**HSE1, Class E vacuolar protein-sorting machinery protein HSE1 in Saccharomyces cerevisiae**

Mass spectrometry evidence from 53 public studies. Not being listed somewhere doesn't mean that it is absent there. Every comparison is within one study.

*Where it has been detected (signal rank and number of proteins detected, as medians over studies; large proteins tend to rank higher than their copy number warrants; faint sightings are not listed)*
• colonies: no. 1400 of 2500 (1 study)
• cultured cells: no. 1800 of 3700 (48 studies, middle half 1300 to 2100)
• meiotic cells: no. 1600 of 2600 (1 study)

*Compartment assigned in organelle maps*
• endosome: yeast cells

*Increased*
• tunicamycin (4 h) vs untreated [wild-type Saccharomyces cerevisiae cells grown in SCD medium]: 1.6× (n=4)
• 42 °C for 60 min vs 25 °C, Hsf1-depleted Msn2/4-deleted cells [Saccharomyces cerevisiae cells]: 4.3× (n=3)

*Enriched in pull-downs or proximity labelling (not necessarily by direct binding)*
• HA-PUB1 WT pull-down vs background control pull-down [anti-HA pull-downs from Saccharomyces cerevisiae cell lysates]: 3.7× (n=5)
• HA-PUB1 mutant N pull-down vs background control pull-down [anti-HA pull-downs from Saccharomyces cerevisiae cell lysates]: 3× (n=5)

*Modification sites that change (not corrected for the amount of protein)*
• S162 phosphorylation (P38753): 8 days of starvation vs exponential growth, both untreated [Saccharomyces cerevisiae cells grown in SD medium]: 1.7× higher (n=3)
• S365 phosphorylation (P38753): 8 days of starvation vs exponential growth, both untreated [Saccharomyces cerevisiae cells grown in SD medium]: quantified only in day 8 untreated (n=3)
• S379 phosphorylation (P38753): rapamycin for 1 h vs untreated, in npr1 deletion cells [Saccharomyces cerevisiae cells grown in synthetic dextrose complete medium]: 2.2× lower (n=3)